Homo sapiens Q86U75 (Dihydropyrimidinase-like 2)

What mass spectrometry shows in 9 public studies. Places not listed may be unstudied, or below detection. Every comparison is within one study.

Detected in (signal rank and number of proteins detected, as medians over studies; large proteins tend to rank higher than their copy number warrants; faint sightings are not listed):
  Mast97 cells: no. 160 of 8700 (1 study)
  MAST109 cells: no. 160 of 8700 (1 study)
  KCNR cells: no. 190 of 8700 (1 study)
  SEM cells: no. 640 of 8100 (1 study)
  hTERT-BJ-5ta fibroblasts: no. 960 of 2300 (1 study)
  T2 cells: no. 1600 of 4700 (1 study)
  LM2 cells: no. 3200 of 7400 (1 study)
  craniopharyngioma: no. 2700 of 5300 (1 study)
  HMC3 cells: no. 3400 of 8200 (1 study)

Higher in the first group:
  day 12 of HC3X differentiation vs day 0 undifferentiated, in human induced pluripotent stem cells undergoing hepatogenic differentiation: 2.6-fold (n=4)
  day 20 of HC3X differentiation vs day 0 undifferentiated, in human induced pluripotent stem cells undergoing hepatogenic differentiation: 2.1-fold (n=4)

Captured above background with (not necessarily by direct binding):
  TLR7 probe vs IgG control, in streptavidin pull-downs of cell-surface proximity-labelled human MEL562 melanoma cells: 9.3-fold (n=3)